# Human Jurkat conditioned medium: 100,000 g pellet compared with 10,000 g pellet (rows 1–272 of 1360)

Culture medium from Jurkat T-leukemia cells was cleared and spun sequentially at 10,000, 30,000 and 100,000 g. The final high-speed pellet collects small extracellular vesicles such as exosomes, whereas the 10,000 g pellet holds larger vesicles and organelle fragments. This comparison sets the two ends of the series against each other.

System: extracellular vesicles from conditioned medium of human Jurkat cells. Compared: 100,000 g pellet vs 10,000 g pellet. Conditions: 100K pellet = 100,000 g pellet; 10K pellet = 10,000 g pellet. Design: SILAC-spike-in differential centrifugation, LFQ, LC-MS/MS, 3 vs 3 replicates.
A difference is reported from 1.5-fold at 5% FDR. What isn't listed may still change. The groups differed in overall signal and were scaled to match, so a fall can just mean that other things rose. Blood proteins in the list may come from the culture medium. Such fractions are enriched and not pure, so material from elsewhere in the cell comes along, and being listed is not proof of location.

Of 4063 proteins compared, 789 were higher and 571 lower in “100K pellet” than in “10K pellet”.

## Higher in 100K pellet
- H2BC21/H2BC3/H2BC17/… Histone H2B type 2-E; 190×, 3/3 agree
- H1-2 Histone H1.2; 130×, 3/3 agree
- H2AC20/H2AC18 Histone H2A type 2-C; 40×, 3/3 agree
- H1-5 Histone H1.5; 28×, 3/3 agree
- HMGA1 High mobility group protein HMG-I/HMG-Y; 17×, 2/2 agree
- H2AZ2/H2AZ1 Histone H2A.V; 14×, 3/3 agree
- TAOK2 Serine/threonine-protein kinase TAO2; 13×, 3/3 agree
- H2AC21 Histone H2A type 2-B; 12×, 3/3 agree
- CPD Carboxypeptidase D; 12×, 3/3 agree
- WASF3 Actin-binding protein WASF3; 11×, 3/3 agree
- H1-10 Histone H1.10; 11×, 3/3 agree
- ABI2 Abl interactor 2; 9.6×, 3/3 agree
- GPSM3 G-protein-signaling modulator 3; 9.5×, 3/3 agree
- IGSF3 Immunoglobulin superfamily member 3; 9.2×, 3/3 agree
- MACROH2A1 Core histone macro-H2A.1; 8.9×, 3/3 agree
- NDC80 Kinetochore protein NDC80 homolog; 8.8×, 2/2 agree
- H4C1 Histone H4; 8.7×, 3/3 agree
- NDUFS4 NADH dehydrogenase [ubiquinone] iron-sulfur protein 4, mitochondrial; 8.4×, 3/3 agree
- TTYH3 Protein tweety homolog 3; 8.1×, 3/3 agree
- H2BC4/H2BC12L/H2BC12 Histone H2B type 1-C/E/F/G/I; 7.7×, 3/3 agree
- STOM Stomatin; 7.6×, 3/3 agree
- SLC38A2 Sodium-coupled neutral amino acid symporter 2; 7.6×, 3/3 agree
- SLA2 Src-like-adapter 2; 7.6×, 3/3 agree
- DCAF13 DDB1- and CUL4-associated factor 13; 7.5×, 3/3 agree
- TNFRSF1A Tumor necrosis factor receptor superfamily member 1A; 7.4×, 3/3 agree
- ABI1 Abl interactor 1; 7.4×, 3/3 agree
- PIK3R2 Phosphatidylinositol 3-kinase regulatory subunit beta; 7.4×, 3/3 agree
- ITGB1 Integrin beta-1; 7.3×, 3/3 agree
- CRK Adapter molecule crk; 7.2×, 3/3 agree
- H3C15 Histone H3.2; 7.1×, 3/3 agree
- SYNE1 Nesprin-1; 7.1×, 3/3 agree
- IGSF8 Immunoglobulin superfamily member 8; 6.9×, 3/3 agree
- CPNE3 Copine-3; 6.7×, 3/3 agree
- TMC8 Transmembrane channel-like protein 8; 6.6×, 3/3 agree
- ITGA4 Integrin alpha-4; 6.6×, 3/3 agree
- TNFAIP3 Tumor necrosis factor alpha-induced protein 3; 6.4×, 3/3 agree
- ARFRP1 ADP-ribosylation factor-related protein 1; 6.3×, 3/3 agree
- WASF2 Actin-binding protein WASF2; 6.2×, 3/3 agree
- TNIK TRAF2 and NCK-interacting protein kinase; 6.2×, 3/3 agree
- RGCC Regulator of cell cycle RGCC; 6×, 3/3 agree
- GAS7 Growth arrest-specific protein 7; 5.9×, 3/3 agree
- CHD8 Chromodomain-helicase-DNA-binding protein 8; 5.8×, 3/3 agree
- CD53 Leukocyte surface antigen CD53; 5.8×, 3/3 agree
- NCKAP1L Nck-associated protein 1-like; 5.8×, 3/3 agree
- BRK1 Protein BRICK1; 5.8×, 3/3 agree
- ILDR2 Immunoglobulin-like domain-containing receptor 2; 5.7×, 3/3 agree
- TNIP1 TNFAIP3-interacting protein 1; 5.6×, 3/3 agree
- H2AX/H2AC1 Histone H2AX; 5.6×, 3/3 agree
- ABI3 ABI gene family member 3; 5.5×, 3/3 agree
- DIP2B Disco-interacting protein 2 homolog B; 5.5×, 3/3 agree
- PTPRF Receptor-type tyrosine-protein phosphatase F; 5.5×, 3/3 agree
- AKAP8 A-kinase anchor protein 8; 5.4×, 3/3 agree
- SERINC3 Serine incorporator 3; 5.4×, 3/3 agree
- CD69 Early activation antigen CD69; 5.3×, 3/3 agree
- CASKIN2 Caskin-2; 5.3×, 3/3 agree
- ZDHHC5 Palmitoyltransferase ZDHHC5; 5.3×, 3/3 agree
- SIT1 Signaling threshold-regulating transmembrane adapter 1; 5.3×, 3/3 agree
- ABTB3 Ankyrin repeat- and BTB/POZ domain-containing protein 3; 5.2×, 3/3 agree
- TMEM154 Transmembrane protein 154; 5.1×, 3/3 agree
- TTYH2 Protein tweety homolog 2; 5.1×, 3/3 agree
- CYFIP1 Cytoplasmic FMR1-interacting protein 1; 5×, 3/3 agree
- CD247 T-cell surface glycoprotein CD3 zeta chain; 5×, 3/3 agree
- OCLN Occludin; 5×, 2/2 agree
- NEO1 Neogenin; 5×, 3/3 agree
- MAP4K4 Mitogen-activated protein kinase kinase kinase kinase 4; 5×, 3/3 agree
- MINK1 Misshapen-like kinase 1; 5×, 3/3 agree
- C16orf54 Transmembrane protein C16orf54; 5×, 3/3 agree
- CYFIP2 Cytoplasmic FMR1-interacting protein 2; 5×, 3/3 agree
- TMC6 Transmembrane channel-like protein 6; 5×, 3/3 agree
- PDCD6 Programmed cell death protein 6; 4.9×, 3/3 agree
- SLC44A2 Choline transporter-like protein 2; 4.9×, 3/3 agree
- SRGAP2 SLIT-ROBO Rho GTPase-activating protein 2; 4.9×, 3/3 agree
- CHMP6 Charged multivesicular body protein 6; 4.9×, 3/3 agree
- SHOC2 Leucine-rich repeat protein SHOC-2; 4.9×, 3/3 agree
- PLXNB1 Plexin-B1; 4.9×, 3/3 agree
- FAM171A2 Protein FAM171A2; 4.8×, 3/3 agree
- DENND6A Protein DENND6A; 4.8×, 2/2 agree
- TSPAN7 Tetraspanin-7; 4.8×, 3/3 agree
- TAOK3 Serine/threonine-protein kinase TAO3; 4.8×, 3/3 agree
- TSPAN5 Tetraspanin-5; 4.8×, 3/3 agree
- SLC38A1 Sodium-coupled neutral amino acid symporter 1; 4.8×, 3/3 agree
- M6PR Cation-dependent mannose-6-phosphate receptor; 4.7×, 3/3 agree
- ANKIB1 Ankyrin repeat and IBR domain-containing protein 1; 4.6×, 3/3 agree
- AIDA Axin interactor, dorsalization-associated protein; 4.6×, 3/3 agree
- TRAF7 E3 ubiquitin-protein ligase TRAF7; 4.6×, 3/3 agree
- TSPAN33 Tetraspanin-33; 4.5×, 3/3 agree
- VPS37C Vacuolar protein sorting-associated protein 37C; 4.5×, 3/3 agree
- FAM234A Protein FAM234A; 4.5×, 3/3 agree
- TOP1 DNA topoisomerase 1; 4.5×, 3/3 agree
- UBASH3A Ubiquitin-associated and SH3 domain-containing protein A; 4.4×, 3/3 agree
- AKAP13 A-kinase anchor protein 13; 4.4×, 2/2 agree
- NELFB Negative elongation factor B; 4.4×, 3/3 agree
- EMSY BRCA2-interacting transcriptional repressor EMSY; 4.3×, 3/3 agree
- BCR Breakpoint cluster region protein; 4.3×, 3/3 agree
- TAOK1 Serine/threonine-protein kinase TAO1; 4.3×, 3/3 agree
- STAB2 Stabilin-2; 4.3×, 3/3 agree

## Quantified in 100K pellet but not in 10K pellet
- LRRK2 Leucine-rich repeat serine/threonine-protein kinase 2; 3/3 replicates
- SPICE1 Spindle and centriole-associated protein 1; 3/3 replicates
- FXN Frataxin, mitochondrial; 3/3 replicates
- MYC Myc proto-oncogene protein; 3/3 replicates
- TSEN34 tRNA-splicing endonuclease subunit Sen34; 3/3 replicates
- ZMYND8 MYND-type zinc finger-containing chromatin reader ZMYND8; 3/3 replicates
- MGA MAX gene-associated protein; 3/3 replicates
- SPRED1 Sprouty-related, EVH1 domain-containing protein 1; 3/3 replicates
- SRSF5 Serine/arginine-rich splicing factor 5; 3/3 replicates
- TMEM9B Transmembrane protein 9B; 3/3 replicates
- MYDGF Myeloid-derived growth factor; 3/3 replicates
- GFM2 Ribosome-releasing factor 2, mitochondrial; 3/3 replicates
- RELT Tumor necrosis factor receptor superfamily member 19L; 3/3 replicates
- DDB2 DNA damage-binding protein 2; 3/3 replicates
- SPG7 Mitochondrial inner membrane m-AAA protease component paraplegin; 3/3 replicates
- TRIR Telomerase RNA component interacting RNase; 3/3 replicates
- SURF6 Surfeit locus protein 6; 3/3 replicates
- UTP23 rRNA-processing protein UTP23 homolog; 3/3 replicates
- CNTRL Centriolin; 3/3 replicates
- NAGPA N-acetylglucosamine-1-phosphodiester alpha-N-acetylglucosaminidase; 3/3 replicates
- ACOX3 Peroxisomal acyl-coenzyme A oxidase 3; 3/3 replicates
- MRPS21 Small ribosomal subunit protein bS21m; 3/3 replicates
- RPAP2 Putative RNA polymerase II subunit B1 CTD phosphatase RPAP2; 3/3 replicates
- GOSR1 Golgi SNAP receptor complex member 1; 3/3 replicates
- SHPRH E3 ubiquitin-protein ligase SHPRH; 3/3 replicates
- CCDC32 Coiled-coil domain-containing protein 32; 3/3 replicates
- NOP10 H/ACA ribonucleoprotein complex subunit 3; 3/3 replicates
- DTL Denticleless protein homolog; 3/3 replicates
- POLR2L DNA-directed RNA polymerases I, II, and III subunit RPABC5; 3/3 replicates
- CCDC186 Coiled-coil domain-containing protein 186; 3/3 replicates
- XPC DNA repair protein complementing XP-C cells; 3/3 replicates
- POLN DNA polymerase nu; 3/3 replicates

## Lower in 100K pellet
- CCDC120 Coiled-coil domain-containing protein 120; 73×, 2/2 agree
- SDHA Succinate dehydrogenase [ubiquinone] flavoprotein subunit, mitochondrial; 72×, 3/3 agree
- ACADM Medium-chain specific acyl-CoA dehydrogenase, mitochondrial; 61×, 3/3 agree
- PYCR2 Pyrroline-5-carboxylate reductase 2; 46×, 3/3 agree
- ATAD3A ATPase family AAA domain-containing protein 3A; 40×, 3/3 agree
- HADHB Trifunctional enzyme subunit beta, mitochondrial; 35×, 3/3 agree
- GLUD1/GLUD2 Glutamate dehydrogenase 1, mitochondrial; 27×, 3/3 agree
- GATD3 Glutamine amidotransferase-like class 1 domain-containing protein 3, mitochondrial; 27×, 3/3 agree
- PNPT1 Polyribonucleotide nucleotidyltransferase 1, mitochondrial; 25×, 2/2 agree
- CLPP ATP-dependent Clp protease proteolytic subunit, mitochondrial; 25×, 3/3 agree
- LRPPRC Leucine-rich PPR motif-containing protein, mitochondrial; 20×, 3/3 agree
- TOMM22 Mitochondrial import receptor subunit TOM22 homolog; 19×, 2/2 agree
- SOD2 Superoxide dismutase [Mn], mitochondrial; 18×, 2/2 agree
- TAF15 TATA-binding protein-associated factor 2N; 18×, 3/3 agree
- ATP5PO ATP synthase peripheral stalk subunit OSCP, mitochondrial; 18×, 2/2 agree
- IMMT MICOS complex subunit MIC60; 18×, 3/3 agree
- OXCT1 Succinyl-CoA:3-ketoacid coenzyme A transferase 1, mitochondrial; 17×, 3/3 agree
- RACGAP1 Rac GTPase-activating protein 1; 17×, 3/3 agree
- KIF23 Kinesin-like protein KIF23; 16×, 3/3 agree
- AARS2 Alanine--tRNA ligase, mitochondrial; 16×, 2/2 agree
- KIF14 Kinesin-like protein KIF14; 16×, 3/3 agree
- CIT Citron Rho-interacting kinase; 15×, 3/3 agree
- OAT Ornithine aminotransferase, mitochondrial; 15×, 2/2 agree
- CAMSAP3 Calmodulin-regulated spectrin-associated protein 3; 15×, 3/3 agree
- CENPE Centromere-associated protein E; 15×, 3/3 agree
- MICAL3 [F-actin]-monooxygenase MICAL3; 14×, 3/3 agree
- ME2 NAD-dependent malic enzyme, mitochondrial; 13×, 3/3 agree
- ALDH18A1 Delta-1-pyrroline-5-carboxylate synthase; 13×, 3/3 agree
- FECH Ferrochelatase, mitochondrial; 12×, 3/3 agree
- CENPF Centromere protein F; 12×, 2/2 agree
- COX4I1 Cytochrome c oxidase subunit 4 isoform 1, mitochondrial; 12×, 3/3 agree
- ENTR1 Endosome-associated-trafficking regulator 1; 12×, 3/3 agree
- HSPD1 60 kDa heat shock protein, mitochondrial; 12×, 3/3 agree
- IQGAP3 Ras GTPase-activating-like protein IQGAP3; 12×, 3/3 agree
- PRC1 Protein regulator of cytokinesis 1; 12×, 3/3 agree
- ABHD10 Palmitoyl-protein thioesterase ABHD10, mitochondrial; 11×, 3/3 agree
- IGF2BP3 Insulin-like growth factor 2 mRNA-binding protein 3; 11×, 3/3 agree
- ATP5PD ATP synthase peripheral stalk subunit d, mitochondrial; 11×, 3/3 agree
- IDH3B Isocitrate dehydrogenase [NAD] subunit beta, mitochondrial; 11×, 3/3 agree
- MMUT Methylmalonyl-CoA mutase, mitochondrial; 11×, 2/2 agree
- ATP5F1B ATP synthase F(1) complex subunit beta, mitochondrial; 11×, 3/3 agree
- SLC25A6 ADP/ATP translocase 3; 11×, 3/3 agree
- IDH3A Isocitrate dehydrogenase [NAD] subunit alpha, mitochondrial; 11×, 3/3 agree
- ATP5F1C ATP synthase F(1) complex subunit gamma, mitochondrial; 11×, 3/3 agree
- SHCBP1 SHC SH2 domain-binding protein 1; 10×, 3/3 agree
- TRAP1 Heat shock protein 75 kDa, mitochondrial; 10×, 3/3 agree
- MRPL12 Large ribosomal subunit protein bL12m; 10×, 2/2 agree
- VDAC3 Non-selective voltage-gated ion channel VDAC3; 10×, 3/3 agree
- IDH2 Isocitrate dehydrogenase [NADP], mitochondrial; 10×, 3/3 agree
- GOT2 Aspartate aminotransferase, mitochondrial; 10×, 3/3 agree
- DARS2 Aspartate--tRNA ligase, mitochondrial; 9.8×, 2/2 agree
- PRDX3 Thioredoxin-dependent peroxide reductase, mitochondrial; 9.7×, 3/3 agree
- CPT2 Carnitine O-palmitoyltransferase 2, mitochondrial; 9.1×, 2/2 agree
- KIF4A Chromosome-associated kinesin KIF4A; 9×, 3/3 agree
- ATP5F1A ATP synthase F(1) complex subunit alpha, mitochondrial; 9×, 3/3 agree
- HADHA Trifunctional enzyme subunit alpha, mitochondrial; 8.9×, 3/3 agree
- MRPS7 Small ribosomal subunit protein uS7m; 8.7×, 3/3 agree
- NDUFA8 NADH dehydrogenase [ubiquinone] 1 alpha subcomplex subunit 8; 8.7×, 3/3 agree
- TRIM41 E3 ubiquitin-protein ligase TRIM41; 8.6×, 3/3 agree
- ATP5F1D ATP synthase F(1) complex subunit delta, mitochondrial; 8.6×, 2/2 agree
- PMPCB Mitochondrial-processing peptidase subunit beta; 8.4×, 2/2 agree
- ACO2 Aconitate hydratase, mitochondrial; 8.3×, 3/3 agree
- BCAP31 B-cell receptor-associated protein 31; 8.1×, 3/3 agree
- MT-CO2 Cytochrome c oxidase subunit 2; 8.1×, 3/3 agree
- IARS2 Isoleucine--tRNA ligase, mitochondrial; 8.1×, 3/3 agree
- COX5B Cytochrome c oxidase subunit 5B, mitochondrial; 8×, 3/3 agree
- TOMM70 Mitochondrial import receptor subunit TOM70; 8×, 3/3 agree
- STOML2 Stomatin-like protein 2, mitochondrial; 7.9×, 3/3 agree
- MTHFD1L Monofunctional C1-tetrahydrofolate synthase, mitochondrial; 7.8×, 3/3 agree
- PDHB Pyruvate dehydrogenase E1 component subunit beta, mitochondrial; 7.7×, 3/3 agree
- ARF5 ADP-ribosylation factor 5; 7.6×, 2/2 agree
- SLC25A3 Solute carrier family 25 member 3; 7.6×, 3/3 agree
- SLC25A1 Tricarboxylate transport protein, mitochondrial; 7.5×, 3/3 agree
- SART1 U4/U6.U5 tri-snRNP-associated protein 1; 7.2×, 3/3 agree
- TIMM44 Mitochondrial import inner membrane translocase subunit TIM44; 7.2×, 2/2 agree
- MRPS22 Small ribosomal subunit protein mS22; 7×, 2/2 agree
- PRDX4 Peroxiredoxin-4; 6.9×, 3/3 agree
- MT-CO1 Cytochrome c oxidase subunit 1; 6.8×, 2/2 agree
- GTF2I General transcription factor II-I; 6.7×, 2/2 agree
- TJP2 Tight junction protein 2; 6.6×, 3/3 agree
- MPRIP Myosin phosphatase Rho-interacting protein; 6.6×, 3/3 agree
- CS Citrate synthase, mitochondrial; 6.5×, 3/3 agree
- HIBCH 3-hydroxyisobutyryl-CoA hydrolase, mitochondrial; 6.4×, 2/2 agree
- GTF3C1 General transcription factor 3C polypeptide 1; 6.2×, 2/2 agree
- CYCS Cytochrome c; 6×, 3/3 agree
- ARHGAP11A Rho GTPase-activating protein 11A; 6×, 3/3 agree
- MDH2 Malate dehydrogenase, mitochondrial; 5.9×, 3/3 agree
- SAMM50 Sorting and assembly machinery component 50 homolog; 5.9×, 3/3 agree
- INCENP Inner centromere protein; 5.9×, 3/3 agree
- NUP210 Nuclear pore membrane glycoprotein 210; 5.8×, 3/3 agree
- NCAPD3 Condensin-2 complex subunit D3; 5.8×, 2/2 agree
- HSD17B10 3-hydroxyacyl-CoA dehydrogenase type-2; 5.8×, 3/3 agree
- PHB1 Prohibitin 1; 5.8×, 3/3 agree
- SHMT2 Serine hydroxymethyltransferase, mitochondrial; 5.7×, 3/3 agree
- CSRP1 Cysteine and glycine-rich protein 1; 5.6×, 3/3 agree
- PPP1R12C Protein phosphatase 1 regulatory subunit 12C; 5.6×, 3/3 agree
- MTHFD2 Bifunctional methylenetetrahydrofolate dehydrogenase/cyclohydrolase, mitochondrial; 5.6×, 3/3 agree

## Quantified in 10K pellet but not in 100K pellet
- FDXR NADPH:adrenodoxin oxidoreductase, mitochondrial; 3/3 replicates
- SIRT6 NAD-dependent protein deacylase sirtuin-6; 3/3 replicates
- BRIP1 Fanconi anemia group J protein; 3/3 replicates
- CDCA5 Sororin; 3/3 replicates
- CBFA2T2 Protein CBFA2T2; 3/3 replicates
- B3GAT3 Galactosylgalactosylxylosylprotein 3-beta-glucuronosyltransferase 3; 3/3 replicates
- NIPAL4 Magnesium transporter NIPA4; 3/3 replicates
- FAM162A Protein FAM162A; 3/3 replicates
- SPNS1 Protein spinster homolog 1; 3/3 replicates
- ARID4B AT-rich interactive domain-containing protein 4B; 3/3 replicates
- VMA22 Vacuolar ATPase assembly protein VMA22; 3/3 replicates
- RBM26 RNA-binding protein 26; 3/3 replicates
- AKAP9 A-kinase anchor protein 9; 3/3 replicates
- TECR Very-long-chain enoyl-CoA reductase; 3/3 replicates
- PHKG2 Phosphorylase b kinase gamma catalytic chain, liver/testis isoform; 3/3 replicates
- OGDH 2-oxoglutarate dehydrogenase complex component E1; 3/3 replicates
- CLPX ATP-dependent clpX-like chaperone, mitochondrial; 3/3 replicates
- MTPAP Poly(A) RNA polymerase, mitochondrial; 3/3 replicates
- LONP1 Lon protease homolog, mitochondrial; 3/3 replicates
- GOLGA2 Golgin subfamily A member 2; 3/3 replicates
- RBX1 E3 ubiquitin-protein ligase RBX1; 3/3 replicates
- STRBP Spermatid perinuclear RNA-binding protein; 3/3 replicates
- PTCD3 Small ribosomal subunit protein mS39; 3/3 replicates
- TPRKB EKC/KEOPS complex subunit TPRKB; 3/3 replicates
- MRPL47 Large ribosomal subunit protein uL29m; 3/3 replicates
- PYCR1 Pyrroline-5-carboxylate reductase 1, mitochondrial; 3/3 replicates
- CCP110 Centriolar coiled-coil protein of 110 kDa; 3/3 replicates
- BLOC1S2 Biogenesis of lysosome-related organelles complex 1 subunit 2; 3/3 replicates
- NOP14 Nucleolar protein 14; 3/3 replicates
- NDUFA13 NADH dehydrogenase [ubiquinone] 1 alpha subcomplex subunit 13; 3/3 replicates
- GCSH Glycine cleavage system H protein, mitochondrial; 3/3 replicates
- MRPS31 Small ribosomal subunit protein mS31; 3/3 replicates
- CDK5RAP2 CDK5 regulatory subunit-associated protein 2; 3/3 replicates
- PIAS1 E3 SUMO-protein ligase PIAS1; 3/3 replicates
- MRPS6 Small ribosomal subunit protein bS6m; 3/3 replicates
- HIBADH 3-hydroxyisobutyrate dehydrogenase, mitochondrial; 3/3 replicates
- MRPL1 Large ribosomal subunit protein uL1m; 3/3 replicates
- SQLE Squalene monooxygenase; 3/3 replicates
- RMC1 Regulator of MON1-CCZ1 complex; 3/3 replicates
- POLDIP2 Polymerase delta-interacting protein 2; 3/3 replicates
- WDR47 WD repeat-containing protein 47; 3/3 replicates
- CERK Ceramide kinase; 3/3 replicates
- FUCA1 Tissue alpha-L-fucosidase; 3/3 replicates
- MRPL24 Large ribosomal subunit protein uL24m; 3/3 replicates
- OBI1 ORC ubiquitin ligase 1; 3/3 replicates
- ORMDL3 ORM1-like protein 3; 3/3 replicates
- TRABD TraB domain-containing protein; 3/3 replicates

Core and linker histones are among the most strongly enriched proteins at 100,000 g, along with membrane and signalling proteins such as stomatin, integrin beta-1, TNFRSF1A and the Abl interactors ABI1 and ABI2. Extracellular histones may come from chromatin released by dying cells that co-sediments rather than from vesicle cargo. Mitochondrial enzymes (SDHA, ACADM, HADHB, SOD2) and the midbody proteins KIF23, RACGAP1, CIT and KIF14 are much lower in the high-speed pellet.